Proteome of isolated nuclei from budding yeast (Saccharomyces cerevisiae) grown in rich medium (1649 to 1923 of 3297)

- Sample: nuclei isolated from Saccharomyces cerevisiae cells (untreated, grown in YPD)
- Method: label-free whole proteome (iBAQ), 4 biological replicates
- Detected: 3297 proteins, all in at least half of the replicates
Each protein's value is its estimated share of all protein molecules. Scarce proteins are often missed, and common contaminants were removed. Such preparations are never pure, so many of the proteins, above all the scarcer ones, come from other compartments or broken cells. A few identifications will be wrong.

1649. ATP-dependent RNA helicase DBP9 (DBP9) [39 ppm, annotated in: nucleus and nucleolus]
1650. Heat shock protein 42 (HSP42) [39 ppm]
1651. Protein THO1 (THO1) [39 ppm]
1652. ATP-dependent RNA helicase DHH1 (DHH1) [39 ppm, annotated in: cytoplasm and p-body]
1653. RNA exonuclease 4 (REX4) [39 ppm, annotated in: nucleus]
1654. Nucleoporin NUP2 (NUP2) [39 ppm, annotated in: nucleus and nuclear pore complex]
1655. Vacuolar v-SNARE NYV1 (NYV1) [39 ppm, annotated in: vacuole]
1656. Aminomethyltransferase, mitochondrial (GCV1) [39 ppm, annotated in: mitochondrion]
1657. Transposon Ty2-C Gag-Pol polyprotein (TY2B-C) [39 ppm, annotated in: cytoplasm and nucleus]
1658. Protein DML1 (DML1) [39 ppm, annotated in: cytoplasm and mitochondrion]
1659. Vacuolar protein sorting-associated protein 29 (VPS29) [39 ppm]
1660. Peptide methionine sulfoxide reductase 2 (MXR2) [39 ppm]
1661. Transcription elongation factor SPT6 (SPT6) [38 ppm, annotated in: nucleus and chromosome]
1662. Probable NADPH:adrenodoxin oxidoreductase, mitochondrial (ARH1) [38 ppm, annotated in: mitochondrion]
1663. NuA3 HAT complex component PDP3 (PDP3) [38 ppm, annotated in: nucleus and cytoplasm]
1664. Glutaredoxin-8 (GRX8) [38 ppm, annotated in: cytoplasm]
1665. Ubiquitin thioesterase OTU1 (OTU1) [38 ppm, annotated in: cytoplasm and nucleus]
1666. Uncharacterized GTP-binding protein YGR210C (YGR210C) [38 ppm]
1667. Protein NSG1 (NSG1) [38 ppm, annotated in: endoplasmic reticulum]
1668. Poly(A) polymerase (PAP1) [38 ppm, annotated in: nucleus]
1669. Threonylcarbamoyl-AMP synthase (SUA5) [38 ppm, annotated in: cytoplasm and nucleus]
1670. Signal peptidase complex catalytic subunit SEC11 (SEC11) [38 ppm, annotated in: endoplasmic reticulum]
1671. Proteasome chaperone 3 (IRC25) [38 ppm]
1672. N-alpha-acetyltransferase NAT5 (NAT5) [38 ppm, annotated in: cytoplasm]
1673. Transgelin (SCP1) [38 ppm, annotated in: cytoplasm and cytoskeleton]
1674. Uncharacterized protein YBR255C-A (YBR255C-A) [38 ppm, annotated in: membrane]
1675. Small ribosomal subunit protein uS4m (NAM9) [38 ppm, annotated in: mitochondrion]
1676. Small ribosomal subunit protein uS12m (MRPS12) [38 ppm, annotated in: mitochondrion]
1677. Tyrosine--tRNA ligase, mitochondrial (MSY1) [38 ppm, annotated in: mitochondrion]
1678. Chromatin assembly factor 1 subunit A (RLF2) [38 ppm, annotated in: nucleus]
1679. Pre-rRNA-processing protein PNO1 (PNO1) [38 ppm, annotated in: cytoplasm and nucleus]
1680. Glutamine-dependent NAD(+) synthetase (QNS1) [38 ppm]
1681. Vacuolar calcium ion transporter (VCX1) [38 ppm, annotated in: vacuole]
1682. Uncharacterized protein YKL023C-A (YKL023C-A) [38 ppm, annotated in: membrane]
1683. Phosphoadenosine phosphosulfate reductase (MET16) [38 ppm]
1684. Chromatin modification-related protein EAF3 (EAF3) [38 ppm, annotated in: nucleus]
1685. Histone-binding protein MSI1 (MSI1) [38 ppm, annotated in: cytoplasm and nucleus]
1686. FAD-linked sulfhydryl oxidase ERV2 (ERV2) [38 ppm, annotated in: endoplasmic reticulum]
1687. COMPASS component SWD2 (SWD2) [38 ppm, annotated in: nucleus and chromosome]
1688. Enolase-phosphatase E1 (UTR4) [38 ppm, annotated in: cytoplasm and nucleus]
1689. Endoplasmic reticulum junction formation protein lunapark (LNP1) [38 ppm, annotated in: endoplasmic reticulum]
1690. Phosphatidylethanolamine N-methyltransferase (CHO2) [37 ppm, annotated in: endoplasmic reticulum]
1691. BolA-like protein 3 (BOL3) [37 ppm, annotated in: mitochondrion]
1692. Protein SOF1 (SOF1) [37 ppm, annotated in: nucleus and nucleolus]
1693. ARF guanine-nucleotide exchange factor 1 (GEA1) [37 ppm, annotated in: cytoplasm and cytosol]
1694. Mitochondrial ornithine transporter 1 (ORT1) [37 ppm, annotated in: mitochondrion]
1695. 4-nitrophenylphosphatase (PHO13) [37 ppm]
1696. GPI transamidase component GAA1 (GAA1) [37 ppm, annotated in: endoplasmic reticulum]
1697. 5-formyltetrahydrofolate cyclo-ligase (FAU1) [37 ppm, annotated in: mitochondrion]
1698. Guanine nucleotide-binding protein alpha-1 subunit (GPA1) [37 ppm, annotated in: cell membrane and endosome membrane]
1699. Uncharacterized protein YPL067C (YPL067C) [37 ppm, annotated in: cytoplasm]
1700. GTPase-activating protein GYP7 (GYP7) [37 ppm, annotated in: cytoplasm]
1701. Serine/threonine-protein phosphatase 2A 56 kDa regulatory subunit delta isoform (RTS1) [37 ppm, annotated in: cytoplasm and nucleus]
1702. RNA polymerase-associated protein RTF1 (RTF1) [37 ppm, annotated in: nucleus and nucleoplasm]
1703. EKC/KEOPS complex subunit CGI121 (CGI121) [36 ppm, annotated in: nucleus and chromosome]
1704. Uncharacterized oxidoreductase YNL181W (PBR1) [36 ppm, annotated in: endoplasmic reticulum]
1705. Protein transport protein BOS1 (BOS1) [36 ppm, annotated in: Golgi and endoplasmic reticulum]
1706. Nucleoporin NIC96 (NIC96) [36 ppm, annotated in: nucleus and nuclear pore complex]
1707. Glycylpeptide N-tetradecanoyltransferase (NMT1) [36 ppm, annotated in: cytoplasm]
1708. Low-affinity glucose transporter HXT4 (HXT4) [36 ppm, annotated in: cell membrane]
1709. Ubiquinone biosynthesis monooxygenase COQ6, mitochondrial (COQ6) [36 ppm, annotated in: mitochondrion]
1710. Probable mannosyltransferase KTR3 (KTR3) [36 ppm, annotated in: membrane]
1711. Nucleoporin NUP159 (NUP159) [36 ppm, annotated in: nucleus and nuclear pore complex]
1712. Altered inheritance of mitochondria protein 34, mitochondrial (AIM34) [36 ppm, annotated in: mitochondrion]
1713. Proteasome subunit alpha type-4 (PRE6) [35 ppm, annotated in: cytoplasm and nucleus]
1714. Ribosome biogenesis protein SLX9 (SLX9) [35 ppm, annotated in: nucleus and nucleolus]
1715. Inner membrane assembly complex subunit 17 (INA17) [35 ppm, annotated in: mitochondrion]
1716. Tricalbin-2 (TCB2) [35 ppm, annotated in: cell membrane and endoplasmic reticulum]
1717. Flavin prenyltransferase PAD1, mitochondrial (PAD1) [35 ppm, annotated in: mitochondrion]
1718. tRNA (guanine-N(7)-)-methyltransferase non-catalytic subunit TRM82 (TRM82) [35 ppm, annotated in: nucleus]
1719. Nuclear migration protein JNM1 (JNM1) [35 ppm, annotated in: cytoplasm and cytoskeleton]
1720. Serine/threonine-protein kinase AKL1 (AKL1) [35 ppm]
1721. Mediator of RNA polymerase II transcription subunit 20 (SRB2) [35 ppm, annotated in: nucleus]
1722. Small ribosomal subunit protein bS21m (MRP21) [35 ppm, annotated in: mitochondrion]
1723. Nucleoporin NUP116/NSP116 (NUP116) [35 ppm, annotated in: nucleus and nuclear pore complex]
1724. Mitochondrial pyruvate carrier 1 (MPC1) [35 ppm, annotated in: mitochondrion]
1725. tRNA-dihydrouridine(47) synthase [NAD(P)(+)] (DUS3) [35 ppm, annotated in: cytoplasm and nucleus]
1726. Glyoxalase I (GLO1) [35 ppm]
1727. General negative regulator of transcription subunit 4 (MOT2) [35 ppm, annotated in: cytoplasm and nucleus]
1728. Folylpolyglutamate synthase (MET7) [35 ppm, annotated in: mitochondrion and cytoplasm]
1729. Outer mitochondrial transmembrane helix translocase (MSP1) [35 ppm, annotated in: mitochondrion and peroxisome]
1730. Zinc-regulated GTPase metalloprotein activator 1 (ZNG1) [35 ppm]
1731. Histone acetyltransferase type B catalytic subunit (HAT1) [35 ppm, annotated in: cytoplasm and nucleus]
1732. Restriction of telomere capping protein 3 (RTC3) [35 ppm, annotated in: cytoplasm and nucleus]
1733. DNA-directed RNA polymerase III subunit RPC2 (RET1) [35 ppm, annotated in: nucleus]
1734. Myosin-2 (MYO2) [35 ppm, annotated in: bud neck and bud tip]
1735. Exosome complex exonuclease RRP6 (RRP6) [34 ppm, annotated in: nucleus and nucleolus]
1736. CDP-diacylglycerol--inositol 3-phosphatidyltransferase (PIS1) [34 ppm, annotated in: microsome membrane and endoplasmic reticulum]
1737. Protein ORM2 (ORM2) [34 ppm, annotated in: endoplasmic reticulum]
1738. DASH complex subunit DAD3 (DAD3) [34 ppm, annotated in: nucleus and cytoplasm]
1739. N-acyl-phosphatidylethanolamine-hydrolyzing phospholipase D, mitochondrial (FMP30) [34 ppm, annotated in: mitochondrion]
1740. Phosphoribosylaminoimidazole-succinocarboxamide synthase (ADE1) [34 ppm]
1741. Nuclear migration protein NUM1 (NUM1) [34 ppm, annotated in: bud tip]
1742. Ubiquitin carboxyl-terminal hydrolase 1 (UBP1) [34 ppm]
1743. Adenylosuccinate synthetase (ADE12) [34 ppm, annotated in: cytoplasm]
1744. Pre-rRNA-processing protein RIX1 (RIX1) [34 ppm, annotated in: nucleus]
1745. Nuclear protein localization protein 4 (NPL4) [34 ppm, annotated in: cytoplasm and perinuclear region]
1746. Transcriptional repressor OPI1 (OPI1) [34 ppm, annotated in: endoplasmic reticulum and nucleus]
1747. SMY2 homolog 2 (SYH1) [34 ppm, annotated in: cytoplasm]
1748. Protein GDS1 (GDS1) [34 ppm]
1749. 26S proteasome complex subunit SEM1 (SEM1) [34 ppm]
1750. Uncharacterized protein YKL063C (YKL063C) [34 ppm]
1751. Conserved oligomeric Golgi complex subunit 2 (COG2) [33 ppm, annotated in: Golgi]
1752. Glycerol-1-phosphate phosphohydrolase 2 (GPP2) [33 ppm, annotated in: cytoplasm and nucleus]
1753. LSM complex subunit LSM7 (LSM7) [33 ppm, annotated in: nucleus and nucleolus]
1754. IML2-like protein YKR018C (YKR018C) [33 ppm, annotated in: cytoplasm and nucleus]
1755. Uncharacterized ABC transporter ATP-binding protein YDR061W (YDR061W) [33 ppm, annotated in: mitochondrion]
1756. S-adenosylmethionine permease SAM3 (SAM3) [33 ppm, annotated in: membrane and endoplasmic reticulum]
1757. Transcription regulatory protein SNF12 (SNF12) [33 ppm, annotated in: nucleus]
1758. Small ribosomal subunit protein uS5m (MRPS5) [33 ppm, annotated in: mitochondrion]
1759. Family of serine hydrolases 1 (FSH1) [33 ppm, annotated in: cytoplasm and nucleus]
1760. Putative pyridoxal reductase (YPR127W) [33 ppm, annotated in: cytoplasm and nucleus]
1761. Epsin-1 (ENT1) [33 ppm, annotated in: cytoplasm and membrane]
1762. Sister chromatid cohesion protein 1 (MCD1) [33 ppm, annotated in: nucleus and chromosome]
1763. Vacuolar protein sorting-associated protein 4 (VPS4) [33 ppm, annotated in: endosome membrane]
1764. UPF0744 protein YSC83 (YSC83) [33 ppm, annotated in: mitochondrion]
1765. Ataxin-10 homolog (CTR86) [33 ppm, annotated in: cytoplasm]
1766. Riboflavin kinase (FMN1) [33 ppm, annotated in: microsome and mitochondrion]
1767. Glutathione reductase (GLR1) [33 ppm, annotated in: cytoplasm and nucleus]
1768. Endoplasmic reticulum mannosyl-oligosaccharide 1,2-alpha-mannosidase (MNS1) [33 ppm, annotated in: endoplasmic reticulum]
1769. Dihydroxyacetone kinase 1 (DAK1) [33 ppm]
1770. Large ribosomal subunit protein bL34m (YDR115W) [33 ppm, annotated in: mitochondrion]
1771. RHO GTPase-activating protein RGD1 (RGD1) [33 ppm, annotated in: cytoplasm]
1772. Small ribosomal subunit protein bS1m (MRP51) [33 ppm, annotated in: mitochondrion]
1773. Pre-rRNA-processing protein IPI1 (IPI1) [33 ppm, annotated in: nucleus]
1774. Aminopeptidase 2, mitochondrial (APE2) [33 ppm, annotated in: periplasm and cytoplasm]
1775. GTP-binding protein YPT10 (YPT10) [33 ppm, annotated in: cell membrane and vesicle]
1776. SWR1-complex protein 4 (SWC4) [33 ppm, annotated in: nucleus]
1777. Transcriptional regulatory protein RXT3 (RXT3) [33 ppm, annotated in: nucleus]
1778. THO complex subunit MFT1 (MFT1) [33 ppm, annotated in: nucleus]
1779. Probable thioesterase YBR096W (YBR096W) [32 ppm]
1780. Glutathione-specific gamma-glutamylcyclotransferase (GCG1) [32 ppm, annotated in: cytoplasm and nucleus]
1781. Fatty acid elongase 1 (ELO1) [32 ppm, annotated in: endoplasmic reticulum]
1782. Synchronized import protein 1 (SYO1) [32 ppm, annotated in: cytoplasm and nucleus]
1783. Ubiquitin-activating enzyme E1-like (UBA2) [32 ppm, annotated in: nucleus]
1784. Vacuolar import and degradation protein 27 (VID27) [32 ppm, annotated in: cytoplasm]
1785. cAMP-dependent protein kinase type 3 (TPK3) [32 ppm]
1786. ER-derived vesicles protein ERV41 (ERV41) [32 ppm, annotated in: endoplasmic reticulum and Golgi]
1787. Signal recognition particle subunit SRP68 (SRP68) [32 ppm, annotated in: cytoplasm and nucleus]
1788. Deadenylation-dependent mRNA-decapping factor PAT1 (PAT1) [32 ppm, annotated in: cytoplasm and nucleus]
1789. Fumarate reductase 1 (FRD1) [32 ppm, annotated in: cytoplasm]
1790. U3 small nucleolar RNA-associated protein 6 (UTP6) [32 ppm, annotated in: nucleus and nucleolus]
1791. Atypical kinase COQ8, mitochondrial (COQ8) [32 ppm, annotated in: mitochondrion]
1792. Repressible alkaline phosphatase (PHO8) [32 ppm, annotated in: vacuole and cytoplasm]
1793. Inositol monophosphatase 1 (INM1) [32 ppm, annotated in: cytoplasm and nucleus]
1794. Protein SSP120 (SSP120) [32 ppm]
1795. V-type proton ATPase subunit c'' (VMA16) [32 ppm, annotated in: vacuole]
1796. Probable 26S proteasome regulatory subunit p27 (NAS2) [32 ppm]
1797. Transcription initiation factor IIE subunit beta (TFA2) [32 ppm, annotated in: nucleus]
1798. Nuclear cap-binding protein subunit 2 (CBC2) [32 ppm, annotated in: nucleus and cytoplasm]
1799. Increased sodium tolerance protein 2 (IST2) [31 ppm, annotated in: cell membrane]
1800. Mannan endo-1,6-alpha-mannosidase DCW1 (DCW1) [31 ppm, annotated in: cell membrane]
1801. Golgi apparatus membrane protein TVP18 (TVP18) [31 ppm, annotated in: Golgi]
1802. Nucleoporin NUP100/NSP100 (NUP100) [31 ppm, annotated in: nucleus and nuclear pore complex]
1803. Putative magnesium-dependent phosphatase YER134C (YER134C) [31 ppm, annotated in: cytoplasm and nucleus]
1804. DNA ligase 1 (CDC9) [31 ppm, annotated in: mitochondrion and nucleus]
1805. Transcriptional regulatory protein SAP30 (SAP30) [31 ppm, annotated in: nucleus]
1806. Uncharacterized protein MRP8 (MRP8) [31 ppm, annotated in: cytoplasm]
1807. Pyridoxal phosphate homeostasis protein (YBL036C) [31 ppm, annotated in: cytoplasm and nucleus]
1808. Serine/arginine (SR)-type shuttling mRNA binding protein HRB1 (HRB1) [31 ppm, annotated in: cytoplasm and nucleus]
1809. Ribosomal lysine N-methyltransferase 1 (RKM1) [31 ppm, annotated in: cytoplasm and nucleus]
1810. Suppressor of mar1-1 protein (SUM1) [31 ppm, annotated in: nucleus]
1811. Probable intramembrane protease YKL100C (YKL100C) [31 ppm, annotated in: membrane and endoplasmic reticulum]
1812. Vacuolar serine-type carboxypeptidase ATG42 (ATG42) [31 ppm, annotated in: vacuole]
1813. Ubiquitin carboxyl-terminal hydrolase 3 (UBP3) [31 ppm]
1814. Poly(A) RNA polymerase protein 2 (PAP2) [31 ppm, annotated in: nucleus]
1815. Cell division control protein 53 (CDC53) [31 ppm, annotated in: cytoplasm and nucleus]
1816. RNA polymerase II subunit B1 CTD phosphatase RTR1 (RTR1) [31 ppm, annotated in: cytoplasm and nucleus]
1817. Sulfite reductase [NADPH] subunit beta (MET5) [31 ppm, annotated in: cytoplasm]
1818. Cytochrome oxidase assembly protein SHY1 (SHY1) [31 ppm, annotated in: mitochondrion]
1819. ADP-ribosylation factor guanine nucleotide-exchange factor SEC7 (SEC7) [31 ppm, annotated in: cytoplasm and Golgi]
1820. Autophagy-related protein 33 (ATG33) [31 ppm, annotated in: mitochondrion]
1821. Protein disulfide-isomerase MPD1 (MPD1) [31 ppm, annotated in: endoplasmic reticulum]
1822. Translation initiation factor eIF2B subunit beta (GCD7) [31 ppm, annotated in: cytoplasm and cytosol]
1823. Protein SLA2 (SLA2) [31 ppm, annotated in: cell membrane and cytoplasm]
1824. Ribulose-phosphate 3-epimerase (RPE1) [31 ppm, annotated in: cytoplasm]
1825. Nucleoporin NUP49/NSP49 (NUP49) [30 ppm, annotated in: nucleus and nuclear pore complex]
1826. NAD-capped RNA hydrolase NPY1 (NPY1) [30 ppm, annotated in: peroxisome]
1827. GDP-mannose transporter 1 (VRG4) [30 ppm, annotated in: Golgi and cytoplasmic vesicle membrane]
1828. Transcription initiation factor IIF subunit alpha (TFG1) [30 ppm, annotated in: nucleus]
1829. Peroxisomal membrane protein PEX25 (PEX25) [30 ppm, annotated in: peroxisome]
1830. Lysophospholipid acyltransferase (ALE1) [30 ppm, annotated in: endoplasmic reticulum]
1831. Transcriptional activator of sulfur metabolism MET28 (MET28) [30 ppm, annotated in: cytoplasm and nucleus]
1832. Adrenodoxin homolog, mitochondrial (YAH1) [30 ppm, annotated in: mitochondrion]
1833. Nucleotide exchange factor SIL1 (SIL1) [30 ppm, annotated in: endoplasmic reticulum]
1834. Damage-control phosphatase YMR027W (YMR027W) [30 ppm]
1835. Bifunctional purine biosynthesis protein ADE16 (ADE16) [30 ppm, annotated in: cytoplasm and cytosol]
1836. Vacuolar protein sorting/targeting protein VPS10 (PEP1) [30 ppm, annotated in: Golgi and prevacuolar compartment membrane]
1837. Protein N-terminal amidase (NTA1) [30 ppm]
1838. Vacuolar protein-sorting-associated protein 24 (VPS24) [30 ppm, annotated in: endosome membrane and endomembrane system]
1839. RNA polymerase I-specific transcription initiation factor RRN9 (RRN9) [30 ppm, annotated in: nucleus and nucleolus]
1840. Protein PAM1 (PAM1) [30 ppm]
1841. Transcriptional regulatory protein DEP1 (DEP1) [29 ppm, annotated in: cytoplasm and nucleus]
1842. Serine/threonine-protein kinase CAK1 (CAK1) [29 ppm]
1843. Peroxisomal membrane protein PMP27 (PEX11) [29 ppm, annotated in: peroxisome]
1844. CRE-binding bZIP protein SKO1 (SKO1) [29 ppm, annotated in: nucleus]
1845. Proteasome subunit beta type-2 (PUP1) [29 ppm, annotated in: cytoplasm and nucleus]
1846. Calcipressin-like protein (RCN1) [29 ppm]
1847. Probable alcohol acetyltransferase (IMO32) [29 ppm, annotated in: mitochondrion]
1848. DOA4-independent degradation protein 4 (DID4) [29 ppm, annotated in: cytoplasm and endosome membrane]
1849. UBX domain-containing protein 4 (UBX4) [29 ppm, annotated in: nucleus and cytoplasm]
1850. Suppressor of glycerol defect protein 1 (SGD1) [29 ppm, annotated in: nucleus and nucleolus]
1851. Transcription initiation factor IIF subunit beta (TFG2) [29 ppm, annotated in: nucleus]
1852. Actin patches distal protein 1 (APD1) [29 ppm, annotated in: cytoplasm and nucleus]
1853. DNA replication licensing factor MCM7 (MCM7) [29 ppm, annotated in: cytoplasm and nucleus]
1854. Protein PUN1 (PUN1) [29 ppm, annotated in: cell membrane]
1855. Transcription initiation factor TFIID subunit 13 (TAF13) [29 ppm, annotated in: nucleus]
1856. Isoamyl acetate-hydrolyzing esterase (IAH1) [29 ppm]
1857. Ribose-phosphate pyrophosphokinase 4 (PRS4) [28 ppm, annotated in: cytoplasm]
1858. Phosphatidylinositol transfer protein PDR17 (PDR17) [28 ppm, annotated in: cytoplasm and microsome]
1859. Stretch-activated cation channel MID1 (MID1) [28 ppm, annotated in: cell membrane]
1860. Sodium/potassium exporting P-type ATPase 2 (ENA2/ENA5/ENA1) [28 ppm, annotated in: cell membrane]
1861. Protein SLF1 (SLF1) [28 ppm]
1862. Transcriptional regulatory protein DOT6 (DOT6) [28 ppm, annotated in: nucleus]
1863. Protein BMH2 (BMH2) [28 ppm, annotated in: cytoplasm and nucleus]
1864. Leucine-rich repeat-containing protein SOG2 (SOG2) [28 ppm, annotated in: cytoplasm]
1865. TPR repeat-containing protein associated with Hsp90 (TAH1) [28 ppm, annotated in: cytoplasm and nucleus]
1866. mRNA export factor GLE2 (GLE2) [28 ppm, annotated in: nucleus and nuclear pore complex]
1867. Pre-mRNA-splicing factor RDS3 (RDS3) [28 ppm, annotated in: nucleus]
1868. Casein kinase II subunit beta' (CKB2) [28 ppm]
1869. rRNA-processing protein FCF1 (FCF1) [28 ppm, annotated in: nucleus and nucleolus]
1870. Putative mitochondrial translation system component PET127 (PET127) [27 ppm, annotated in: mitochondrion]
1871. Protein TRI1 (TRI1) [27 ppm, annotated in: cytoplasm and nucleus]
1872. Ribonuclease H2 subunit B (RNH202) [27 ppm, annotated in: nucleus]
1873. Autophagy-related protein 3 (ATG3) [27 ppm, annotated in: cytoplasm and mitochondrion]
1874. Ribosome assembly protein 3 (RSA3) [27 ppm, annotated in: nucleus and nucleolus]
1875. mRNA stability protein IGO1 (IGO1) [27 ppm]
1876. 60S ribosomal export protein NMD3 (NMD3) [27 ppm, annotated in: cytoplasm and nucleus]
1877. Transcriptional activator/repressor GIS1 (GIS1) [27 ppm, annotated in: nucleus]
1878. Inositol phosphosphingolipids phospholipase C (ISC1) [27 ppm, annotated in: endoplasmic reticulum and mitochondrion]
1879. Pre-rRNA-processing protein ESF2 (ESF2) [27 ppm, annotated in: nucleus and nucleolus]
1880. D-3-phosphoglycerate dehydrogenase 2 (SER33) [27 ppm]
1881. Mitochondrial metalloendopeptidase OMA1 (OMA1) [27 ppm, annotated in: mitochondrion]
1882. Midasin (MDN1) [27 ppm, annotated in: nucleus and nucleolus]
1883. SAGA complex subunit ADA2 (ADA2) [27 ppm, annotated in: nucleus]
1884. Prefoldin subunit 1 (PFD1) [27 ppm, annotated in: cytoplasm]
1885. Sphingoid long chain base kinase 4 (LCB4) [27 ppm, annotated in: cell membrane and endoplasmic reticulum]
1886. Decapping nuclease RAI1 (RAI1) [27 ppm, annotated in: nucleus]
1887. Phospholipid-transporting ATPase accessory subunit CDC50 (CDC50) [27 ppm, annotated in: Golgi and late endosome membrane]
1888. Sporulation-specific protein SPO7 (SPO7) [27 ppm, annotated in: endoplasmic reticulum and nucleus]
1889. Pheromone-processing carboxypeptidase KEX1 (KEX1) [27 ppm, annotated in: Golgi]
1890. GTP-binding protein YPT32/YPT11 (YPT32) [27 ppm, annotated in: Golgi]
1891. Nucleolar complex protein 14 (NOP14) [27 ppm, annotated in: nucleus and nucleolus]
1892. Broad-specificity phosphatase YOR283W (YOR283W) [27 ppm, annotated in: cytoplasm and nucleus]
1893. Valine/tyrosine/tryptophan amino-acid permease 1 (TAT1) [27 ppm, annotated in: membrane]
1894. Glycogenin-2 (GLG2) [26 ppm, annotated in: cytoplasm and vacuole]
1895. mRNA-capping enzyme subunit beta (CET1) [26 ppm, annotated in: nucleus]
1896. Protein INO4 (INO4) [26 ppm, annotated in: nucleus]
1897. Hypoxanthine-guanine phosphoribosyltransferase (HPT1) [26 ppm, annotated in: cytoplasm and nucleus]
1898. Transcription factor tau 138 kDa subunit (TFC3) [26 ppm, annotated in: nucleus and mitochondrion]
1899. Protein ERP5 (ERP5) [26 ppm, annotated in: endoplasmic reticulum]
1900. Importin subunit beta-2 (KAP104) [26 ppm, annotated in: cytoplasm and nucleus]
1901. Increased copper sensitivity protein 2 (ICS2) [26 ppm]
1902. Histidine biosynthesis trifunctional protein (HIS4) [26 ppm]
1903. Probable phosphoglycerate mutase PMU1 (PMU1) [26 ppm, annotated in: cytoplasm and nucleus]
1904. Protein CFT1 (CFT1) [26 ppm, annotated in: nucleus]
1905. Protein NSG2 (NSG2) [26 ppm, annotated in: endoplasmic reticulum]
1906. U3 small nucleolar RNA-associated protein 20 (UTP20) [26 ppm, annotated in: cytoplasm and nucleus]
1907. Transcription initiation factor TFIID subunit 4 (TAF4) [26 ppm, annotated in: nucleus]
1908. U3 small nucleolar RNA-associated protein 4 (UTP4) [26 ppm, annotated in: nucleus and nucleolus]
1909. Phenylalanine--tRNA ligase, mitochondrial (MSF1) [26 ppm, annotated in: mitochondrion]
1910. Geranylgeranyl pyrophosphate synthase BTS1 (BTS1) [26 ppm, annotated in: cytoplasm]
1911. Mitofusin FZO1 (FZO1) [26 ppm, annotated in: mitochondrion]
1912. Uncharacterized protein YPR063C (YPR063C) [26 ppm, annotated in: endoplasmic reticulum]
1913. Protein phosphatase 2C homolog 3 (PTC3) [26 ppm, annotated in: cytoplasm and nucleus]
1914. Origin recognition complex subunit 3 (ORC3) [26 ppm, annotated in: nucleus]
1915. Spindle pole body component SPC42 (SPC42) [25 ppm, annotated in: nucleus and cytoplasm]
1916. Ribosome assembly protein 4 (RSA4) [25 ppm, annotated in: nucleus and nucleolus]
1917. S-adenosyl-L-methionine-dependent tRNA 4-demethylwyosine synthase (TYW1) [25 ppm, annotated in: endoplasmic reticulum]
1918. Large subunit GTPase 1 (LSG1) [25 ppm, annotated in: cytoplasm]
1919. Golgin IMH1 (IMH1) [25 ppm, annotated in: cytoplasm and Golgi]
1920. Protein BZZ1 (BZZ1) [25 ppm, annotated in: cytoplasm and cytoskeleton]
1921. Protein transport protein USE1 (USE1) [25 ppm, annotated in: endoplasmic reticulum]
1922. Hsp70/Hsp90 co-chaperone CNS1 (CNS1) [25 ppm, annotated in: cytoplasm]
1923. Membrane protein PTM1 (PTM1) [25 ppm, annotated in: Golgi and early endosome membrane]